APZ42_013388 (Putative Basement membrane-specific heparan sulfate proteoglycan core protein) in Daphnia magna

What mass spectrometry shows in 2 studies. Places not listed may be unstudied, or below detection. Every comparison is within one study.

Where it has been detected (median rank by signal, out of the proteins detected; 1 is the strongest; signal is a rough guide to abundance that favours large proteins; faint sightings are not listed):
gut — #51 of 5000 (1 study)
whole body — #140 of 4400 (1 study)
whole organism — #250 of 2300 (1 study)